## Metabolites identified in cell extracts of the diatom Pseudo-nitzschia delicatissima

Cultured cells of the marine diatom Pseudo-nitzschia delicatissima were extracted with 20% methanol. The extract was desalted and concentrated on a solid-phase resin, then analysed by untargeted liquid chromatography–tandem mass spectrometry in positive ion mode. Compounds were named by matching their fragment spectra to reference libraries, so only a handful of metabolites are listed.

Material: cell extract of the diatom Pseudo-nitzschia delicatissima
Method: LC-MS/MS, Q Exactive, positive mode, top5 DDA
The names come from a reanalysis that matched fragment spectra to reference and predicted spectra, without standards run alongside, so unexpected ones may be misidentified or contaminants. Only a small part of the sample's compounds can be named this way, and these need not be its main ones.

Kynurenine
Loliolide
Lumichrome
N-Formylkynurenine
Tyrosine

Kynurenine and N-formylkynurenine are successive intermediates of tryptophan breakdown. Lumichrome is a photodegradation product of riboflavin. Loliolide derives from the oxidative breakdown of carotenoids such as fucoxanthin, which is abundant in diatoms.